Title: Ighv14-1 (Immunoglobulin heavy variable 14-1) in Mus musculus

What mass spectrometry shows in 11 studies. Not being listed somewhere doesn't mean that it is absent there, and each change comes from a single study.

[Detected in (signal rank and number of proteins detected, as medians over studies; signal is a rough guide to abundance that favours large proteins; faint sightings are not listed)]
blood plasma | rank 190 of 850 (5 studies, 130 to 420)
bloodstream-form parasites (Trypanosoma brucei brucei with Mus musculus) | rank 540 of 5300 (1 study)
cerebrospinal fluid | rank 1300 of 1900 (1 study)
intestine | rank 4100 of 8000 (1 study)
heart left ventricle | rank 3600 of 5100 (1 study)
spleen | rank 4600 of 8300 (1 study)
kidney | rank 4100 of 6600 (1 study)
colon | rank 5000 of 7500 (1 study)

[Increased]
12 days after Trypanosoma brucei brucei infection vs before infection, in control Black mice [blood plasma of C57BL/6 (Black) mice]: 15× (n=3)
12 days after Trypanosoma brucei brucei infection vs before infection, in haptoglobin-knockout mice [blood plasma of haptoglobin-knockout mice]: 19× (n=3)
nephrin immunization vs PBS control [isolated glomeruli from kidneys of mice]: 1.8× (n=6)

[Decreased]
high-fat diet vs chow diet, both without exercise [blood plasma of male C57BL/6J mice]: 1.9× (n=11)
Lrrc58 siRNA B vs scramble siRNA [primary hepatocytes isolated from mouse liver, cultured]: 1.6× (n=5)